**Hex2Cer 18:2;O2/24:1**

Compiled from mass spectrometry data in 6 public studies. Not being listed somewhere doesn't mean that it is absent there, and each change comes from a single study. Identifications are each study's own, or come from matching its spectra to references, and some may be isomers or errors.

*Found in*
- blood plasma (Homo sapiens) [1 study]
- MIA PaCa-2 cells (Homo sapiens) [1 study]
- blood (Homo sapiens) [1 study]
- HT-1080 cells (Homo sapiens) [1 study]
- kidney (Mus musculus) [1 study]
- blood plasma (Mus musculus) [1 study]

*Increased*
- atria of approximately 20-week-old male FVB/N mice | dnPI3K transgene (homozygous) vs non-transgenic, males | 3.7x (n=7)
- atria of approximately 20-week-old male FVB/N mice | dnPI3K transgene (heterozygous) vs non-transgenic, males | 2.9x (n=10)

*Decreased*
- ventricles of approximately 20-week-old female FVB/N mice | caPI3K transgene (heterozygous) vs non-transgenic, females | 2.5x (n=9)